SPC110 Spindle pole body component 110, Saccharomyces cerevisiae

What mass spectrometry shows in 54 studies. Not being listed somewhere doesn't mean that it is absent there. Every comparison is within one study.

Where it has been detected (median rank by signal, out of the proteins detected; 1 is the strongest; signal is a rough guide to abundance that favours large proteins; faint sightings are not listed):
- cultured cells	#1400 of 3700 (44 studies, middle half 820 to 2100)
- colonies	#1400 of 2500 (1 study)
- meiotic cells	#1400 of 2600 (1 study)

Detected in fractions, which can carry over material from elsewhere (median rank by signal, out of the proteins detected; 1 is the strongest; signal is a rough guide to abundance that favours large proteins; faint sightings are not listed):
- cultured cells, chromatin	#160 of 4300 (2 studies, 30 to 300)
- cultured cells, nucleus	#310 of 3400 (1 study)
- cultured cells, crude membranes	#390 of 3500 (1 study)
- cultured cells, 6,000 g pellet	#430 of 4000 (1 study)
- cultured cells, 12,000 g pellet	#1000 of 3600 (1 study)
- cultured cells, 3,000 g pellet	#1100 of 3900 (1 study)

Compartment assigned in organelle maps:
- nuclear envelope	yeast cells

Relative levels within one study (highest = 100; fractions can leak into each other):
- fractions of cultured cells: crude membranes 100, ER membranes, Rtn1 immunoisolation 99, whole 81, carbonate-washed membranes 47
- fractions of cultured cells: 6,000 g pellet 100, 3,000 g pellet 37, 12,000 g pellet 26, 1,000 g pellet 18, down to 78,000 g pellet 1

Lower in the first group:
- chromatin fraction of alpha-factor G1-arrested Saccharomyces cerevisiae cells | Zeocin vs untreated, in wild-type cells | 1.9-fold (n=3)
- Saccharomyces cerevisiae cells | 37 °C for 60 min vs 25 °C, Hsf1-depleted Msn2/4-deleted cells | 2.1-fold (n=3)

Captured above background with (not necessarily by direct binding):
- anti-GFP pull-downs from rapamycin-treated Saccharomyces cerevisiae cells | eGFP-Atg8 pull-down vs untagged control | 2.3-fold (n=4)
- affinity purifications of Sgo1-6His-3Flag from Saccharomyces cerevisiae cells arrested in benomyl vs affinity purifications from Saccharomyces cerevisiae cells arrested in benomyl | Sgo1-6His-3Flag pull-down vs untagged control | quantified only in wild-type Sgo1 (n=3)
- streptavidin pull-downs of desthiobiotin-labeled proteins from Saccharomyces cerevisiae cells | DestniID-Odc1 proximity labeling vs empty-vector control | quantified only in DestniID-Odc1 (n=3)

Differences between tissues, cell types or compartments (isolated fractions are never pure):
- high-speed sedimentation fractions of cross-linked lysate of Saccharomyces cerevisiae cells expressing Myc-tagged Tpk3 | pellet vs supernatant fraction, unstressed | 2.3-fold higher (n=3)
- Saccharomyces cerevisiae cells expressing Elo3 bait grown in SCD complete medium | Elo3-isolated ER membranes vs whole cell lysate | 2-fold lower (n=3)
- Saccharomyces cerevisiae cells expressing Rtn1 bait grown in SCD complete medium | Rtn1-isolated ER membranes vs whole cell lysate | 2.1-fold lower (n=3)

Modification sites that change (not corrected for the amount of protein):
- S36 phosphorylation (P32380): Saccharomyces cerevisiae BY4741 cells | starvation vs exponential growth | 39-fold lower (n=2)
- S5 phosphorylation (P32380): Saccharomyces cerevisiae wild-type cells grown in synthetic dextrose complete medium | nitrogen starvation vs exponential growth, wild type | 1.7-fold lower (n=6)
- T18 phosphorylation (P32380): Saccharomyces cerevisiae BY4741 cells | starvation vs exponential growth | 9.9-fold lower (n=2)
- T30 phosphorylation (P32380): Saccharomyces cerevisiae wild-type cells grown in synthetic dextrose complete medium | nitrogen starvation vs exponential growth, wild type | 2.2-fold lower (n=6)
- T414 phosphorylation (P32380): Saccharomyces cerevisiae BY4741 cells | starvation vs exponential growth | 3.2-fold lower (n=2)
- T64 phosphorylation (P32380): Saccharomyces cerevisiae wild-type cells grown in synthetic dextrose complete medium | nitrogen starvation vs exponential growth, wild type | 2.1-fold lower (n=6)